# Uncharacterized protein YOL098C (YOL098C), Saccharomyces cerevisiae [Q12496]

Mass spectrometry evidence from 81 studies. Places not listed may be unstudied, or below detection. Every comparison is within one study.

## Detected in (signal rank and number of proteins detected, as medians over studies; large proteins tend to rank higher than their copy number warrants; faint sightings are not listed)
cultured cells	rank 910 of 3200 (71 studies, middle half 610 to 1200)
meiotic cells	rank 1100 of 2600 (1 study)
colonies	rank 1600 of 2500 (1 study)

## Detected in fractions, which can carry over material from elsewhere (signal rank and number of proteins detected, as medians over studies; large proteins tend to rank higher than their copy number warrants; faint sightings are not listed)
cultured cells, ribosomes	rank 400 of 1900 (1 study)
cultured cells, soluble fraction	rank 580 of 2700 (1 study)
cultured cells, cytosol	rank 680 of 2600 (1 study)
cultured cells, chromatin	rank 1200 of 4600 (1 study)

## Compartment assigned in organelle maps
cytosol	yeast cells

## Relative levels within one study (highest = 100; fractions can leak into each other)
fractions of cultured cells: whole 100, ER membranes, Rtn1 immunoisolation 19, carbonate-washed membranes 15, crude membranes 15
fractions of cultured cells: cytosol 100, 3,000 g pellet 30, 1,000 g pellet 22, 12,000 g pellet 21, down to 78,000 g pellet 1

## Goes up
Saccharomyces cerevisiae cells | 42 °C for 60 min vs 25 °C, Hsf1-depleted Msn2/4-deleted cells | 3.5-fold (n=3)
Saccharomyces cerevisiae cells | 37 °C for 60 min vs 25 °C, Hsf1-depleted Msn2/4-deleted cells | 3.8-fold (n=3)
Saccharomyces cerevisiae cells | Hsf1 depletion with Msn2/Msn4 deletion vs wild type, at 37 °C for 60 min | 5.3-fold (n=3)
Saccharomyces cerevisiae anchor-away strain cells | 42 °C for 30 min vs 25 °C, Hsf1-depleted Msn2/4-deleted cells | 1.7-fold (n=3)
haploid Saccharomyces cerevisiae cells grown in SCD medium | prior heat shock vs no heat shock, 1 h glucose starvation | 1.7-fold (n=4)

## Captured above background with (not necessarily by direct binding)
FTP affinity purifications from Saccharomyces cerevisiae cells | wild-type uS5-FTP pull-down vs FTP alone | quantified only in uS5 wild type (n=4)
GFP-trap pull-downs from Saccharomyces cerevisiae W303 cells | Mcm4-GFP pull-down vs untagged control, both untreated | 2.8-fold (n=4)

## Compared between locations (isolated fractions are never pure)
high-speed sedimentation fractions of cross-linked lysate of Saccharomyces cerevisiae cells expressing Myc-tagged Tpk3 | pellet vs supernatant fraction, unstressed | 1.9-fold lower (n=3)
Saccharomyces cerevisiae cells expressing Elo3 bait grown in SCD complete medium | Elo3-isolated ER membranes vs whole cell lysate | 3.1-fold lower (n=3)
Saccharomyces cerevisiae cells expressing Rtn1 bait grown in SCD complete medium | Rtn1-isolated ER membranes vs whole cell lysate | 3.1-fold lower (n=3)

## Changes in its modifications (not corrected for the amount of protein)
T195 phosphorylation (Q12496): Saccharomyces cerevisiae cells grown in synthetic dextrose complete medium | rapamycin for 1 h vs untreated, in npr1 deletion cells | 1.5-fold lower (n=3)